Title: Proteins in Congo red-positive deposits microdissected from human musculoskeletal amyloidomas [1-129 of 258]

Amyloidomas are localized, tumour-like masses of amyloid, here arising in musculoskeletal tissue. Congo red-stained amyloid areas were cut out of formalin-fixed, paraffin-embedded sections by laser capture microdissection and analysed by bottom-up proteomics to identify the protein forming the deposit. Amyloid typing relies on finding the fibril precursor, such as an immunoglobulin light chain in AL amyloid, together with a shared set of deposit-associated proteins. The cases are combined here, and they need not all share the same amyloid type.

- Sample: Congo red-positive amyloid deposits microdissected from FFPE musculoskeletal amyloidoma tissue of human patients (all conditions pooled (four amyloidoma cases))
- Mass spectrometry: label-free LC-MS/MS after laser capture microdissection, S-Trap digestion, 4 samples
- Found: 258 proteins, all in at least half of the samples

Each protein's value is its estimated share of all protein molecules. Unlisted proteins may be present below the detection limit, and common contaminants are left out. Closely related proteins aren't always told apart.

1. IGKC (Immunoglobulin kappa constant) — 800000 ppm
2. APOA4 (Apolipoprotein A-IV) — 47000 ppm
3. HBB (Hemoglobin subunit beta) — 16000 ppm
4. HBA1 (Hemoglobin subunit alpha) — 14000 ppm
5. P0DOX7 (Immunoglobulin kappa light chain) — 11000 ppm, detected in 3 of 4
6. APCS (Serum amyloid P-component) — 8100 ppm
7. APOE (Apolipoprotein E) — 6700 ppm
8. VIM (Vimentin) — 6200 ppm
9. APOA1 (Apolipoprotein A-I) — 5700 ppm
10. H4C1 (Histone H4) — 4600 ppm
11. H2AC4 (Histone H2A type 1-B/E) — 4300 ppm, detected in 3 of 4
12. RPS27A (Ubiquitin-ribosomal protein eS31 fusion protein) — 4000 ppm
13. ANXA2 (Annexin A2) — 3200 ppm
14. VTN (Vitronectin) — 2700 ppm
15. HBD (Hemoglobin subunit delta) — 2400 ppm, detected in 3 of 4
16. GAPDH (Glyceraldehyde-3-phosphate dehydrogenase) — 2100 ppm
17. H2BC12 (Histone H2B type 1-K) — 2000 ppm
18. C9 (Complement component C9) — 1900 ppm
19. COL6A3 (Collagen alpha-3(VI) chain) — 1800 ppm
20. CLU (Clusterin) — 1700 ppm
21. IGKV3-20 (Immunoglobulin kappa variable 3-20) — 1600 ppm, detected in 3 of 4
22. IGKV3D-20 (Immunoglobulin kappa variable 3D-20) — 1400 ppm, detected in 3 of 4
23. HLA-DRA (HLA class II histocompatibility antigen, DR alpha chain) — 1200 ppm, detected in 3 of 4
24. COL6A1 (Collagen alpha-1(VI) chain) — 1100 ppm
25. PFN1 (Profilin-1) — 1100 ppm
26. S100A9 (Protein S100-A9) — 1100 ppm
27. P0DOX5 (Immunoglobulin gamma-1 heavy chain) — 1100 ppm
28. SERPINA1 (Alpha-1-antitrypsin) — 1000 ppm
29. PLTP (Phospholipid transfer protein) — 1000 ppm
30. IGHG3 (Immunoglobulin heavy constant gamma 3) — 980 ppm
31. P0DOX6 (Immunoglobulin mu heavy chain) — 970 ppm, detected in 3 of 4
32. COL6A2 (Collagen alpha-2(VI) chain) — 960 ppm
33. C8G (Complement component C8 gamma chain) — 950 ppm
34. SERPINF1 (Pigment epithelium-derived factor) — 890 ppm, detected in 3 of 4
35. LMNA (Prelamin-A/C) — 880 ppm
36. SERPINA3 (Alpha-1-antichymotrypsin) — 840 ppm
37. FTL (Ferritin light chain) — 820 ppm
38. HSPB1 (Heat shock protein beta-1) — 800 ppm
39. CST3 (Cystatin-C) — 730 ppm
40. IGLC2 (Immunoglobulin lambda constant 2) — 730 ppm, detected in 3 of 4
41. LYZ (Lysozyme C) — 720 ppm
42. PPIA (Peptidyl-prolyl cis-trans isomerase A) — 690 ppm
43. ARF3 (ADP-ribosylation factor 3) — 680 ppm
44. H3C1 (Histone H3.1) — 660 ppm
45. COL14A1 (Collagen alpha-1(XIV) chain) — 660 ppm
46. HLA-DRB1 (HLA class II histocompatibility antigen, DRB1 beta chain) — 660 ppm, detected in 3 of 4
47. CTSD (Cathepsin D) — 640 ppm
48. EEF1A1 (Elongation factor 1-alpha 1) — 610 ppm, detected in 3 of 4
49. ANXA1 (Annexin A1) — 610 ppm
50. ENO1 (Alpha-enolase) — 600 ppm
51. JUP (Junction plakoglobin) — 580 ppm
52. DEFA1 (Neutrophil defensin 1) — 570 ppm
53. HTRA1 (Serine protease HTRA1) — 570 ppm, detected in 3 of 4
54. ARHGDIA (Rho GDP-dissociation inhibitor 1) — 550 ppm, detected in 3 of 4
55. CFL1 (Cofilin-1) — 530 ppm, detected in 3 of 4
56. APOC1 (Apolipoprotein C-I) — 520 ppm, detected in 2 of 4
57. S100A8 (Protein S100-A8) — 480 ppm
58. PRDX1 (Peroxiredoxin-1) — 470 ppm
59. PKM (Pyruvate kinase PKM) — 450 ppm
60. TUBB (Tubulin beta chain) — 440 ppm
61. TGFBI (Transforming growth factor-beta-induced protein ig-h3) — 440 ppm
62. AMBP (Protein AMBP) — 440 ppm
63. TTR (Transthyretin) — 420 ppm, detected in 3 of 4
64. PEBP1 (Phosphatidylethanolamine-binding protein 1) — 420 ppm, detected in 3 of 4
65. HSPA8 (Heat shock cognate 71 kDa protein) — 410 ppm
66. FN1 (Fibronectin) — 390 ppm
67. GSN (Gelsolin) — 370 ppm
68. IGHA1 (Immunoglobulin heavy constant alpha 1) — 370 ppm
69. ANXA5 (Annexin A5) — 360 ppm
70. H1-3 (Histone H1.3) — 350 ppm
71. LUM (Lumican) — 340 ppm
72. CFD (Complement factor D) — 320 ppm, detected in 3 of 4
73. MSN (Moesin) — 320 ppm, detected in 3 of 4
74. COL12A1 (Collagen alpha-1(XII) chain) — 310 ppm, detected in 3 of 4
75. PRDX2 (Peroxiredoxin-2) — 310 ppm, detected in 3 of 4
76. PLA2G2A (Phospholipase A2, membrane associated) — 310 ppm, detected in 3 of 4
77. IGKV1-27 (Immunoglobulin kappa variable 1-27) — 300 ppm, detected in 2 of 4
78. TPM4 (Tropomyosin alpha-4 chain) — 290 ppm, detected in 3 of 4
79. PGK1 (Phosphoglycerate kinase 1) — 280 ppm, detected in 3 of 4
80. B2M (Beta-2-microglobulin) — 280 ppm, detected in 2 of 4
81. CD9 (CD9 antigen) — 280 ppm, detected in 2 of 4
82. HSPA1B (Heat shock 70 kDa protein 1B) — 280 ppm, detected in 3 of 4
83. TF (Serotransferrin) — 270 ppm
84. ALDOA (Fructose-bisphosphate aldolase A) — 270 ppm
85. CLEC3B (Tetranectin) — 270 ppm, detected in 2 of 4
86. AZGP1 (Zinc-alpha-2-glycoprotein) — 260 ppm
87. C3 (Complement C3) — 260 ppm
88. CA1 (Carbonic anhydrase 1) — 260 ppm, detected in 3 of 4
89. BLVRB (Flavin reductase (NADPH)) — 260 ppm, detected in 3 of 4
90. HSP90AA1 (Heat shock protein HSP 90-alpha) — 230 ppm
91. HSPA5 (Endoplasmic reticulum chaperone BiP) — 220 ppm
92. TAGLN2 (Transgelin-2) — 220 ppm, detected in 3 of 4
93. CD63 (CD63 antigen) — 220 ppm, detected in 2 of 4
94. IGHV4-39 (Immunoglobulin heavy variable 4-39) — 210 ppm, detected in 3 of 4
95. EFEMP1 (EGF-containing fibulin-like extracellular matrix protein 1) — 210 ppm, detected in 3 of 4
96. GPNMB (Transmembrane glycoprotein NMB) — 210 ppm
97. LTF (Lactotransferrin) — 200 ppm, detected in 3 of 4
98. YWHAQ (14-3-3 protein theta) — 200 ppm, detected in 2 of 4
99. YWHAB (14-3-3 protein beta/alpha) — 200 ppm, detected in 2 of 4
100. FABP4 (Fatty acid-binding protein, adipocyte) — 200 ppm, detected in 2 of 4
101. RAC2 (Ras-related C3 botulinum toxin substrate 2) — 200 ppm, detected in 2 of 4
102. C1QB (Complement C1q subcomponent subunit B) — 200 ppm, detected in 3 of 4
103. C1QC (Complement C1q subcomponent subunit C) — 200 ppm
104. SERPING1 (Plasma protease C1 inhibitor) — 200 ppm
105. C8B (Complement component C8 beta chain) — 200 ppm, detected in 3 of 4
106. FGB (Fibrinogen beta chain) — 190 ppm
107. DSP (Desmoplakin) — 190 ppm
108. TUBB4B (Tubulin beta-4B chain) — 190 ppm, detected in 3 of 4
109. TPI1 (Triosephosphate isomerase) — 190 ppm
110. AEBP1 (Adipocyte enhancer-binding protein 1) — 190 ppm, detected in 3 of 4
111. P0DOX8 (Immunoglobulin lambda-1 light chain) — 190 ppm, detected in 2 of 4
112. LGALS3 (Galectin-3) — 190 ppm, detected in 3 of 4
113. CAPG (Macrophage-capping protein) — 180 ppm, detected in 2 of 4
114. LCP1 (Plastin-2) — 180 ppm, detected in 3 of 4
115. SFRP1 (Secreted frizzled-related protein 1) — 180 ppm, detected in 3 of 4
116. HRG (Histidine-rich glycoprotein) — 180 ppm, detected in 3 of 4
117. C8A (Complement component C8 alpha chain) — 180 ppm, detected in 3 of 4
118. COL1A2 (Collagen alpha-2(I) chain) — 180 ppm
119. SFRP2 (Secreted frizzled-related protein 2) — 170 ppm, detected in 3 of 4
120. TIMP3 (Metalloproteinase inhibitor 3) — 170 ppm, detected in 3 of 4
121. RAP1B (Ras-related protein Rap-1b) — 160 ppm, detected in 3 of 4
122. CPB2 (Carboxypeptidase B2) — 160 ppm
123. GNAI2 (Guanine nucleotide-binding protein G(i) subunit alpha-2) — 160 ppm, detected in 2 of 4
124. ATP5F1B (ATP synthase F(1) complex subunit beta, mitochondrial) — 150 ppm, detected in 3 of 4
125. C4A (Complement C4-A) — 150 ppm
126. FGG (Fibrinogen gamma chain) — 150 ppm
127. TIMP1 (Metalloproteinase inhibitor 1) — 150 ppm, detected in 2 of 4
128. RPSA (Small ribosomal subunit protein uS2) — 150 ppm, detected in 3 of 4
129. SRPX (Sushi repeat-containing protein SRPX) — 150 ppm, detected in 3 of 4

Immunoglobulin kappa constant ranks first by a wide margin, with kappa variable segments also present, which points to kappa light-chain (AL) deposits in at least part of the material. The usual amyloid signature proteins follow, well below it: serum amyloid P component, apolipoproteins E, A-IV and A-I, clusterin and vitronectin. Hemoglobin chains reflect blood in the dissected tissue, and because cases are pooled, proteins specific to a single deposit type may be diluted or overrepresented.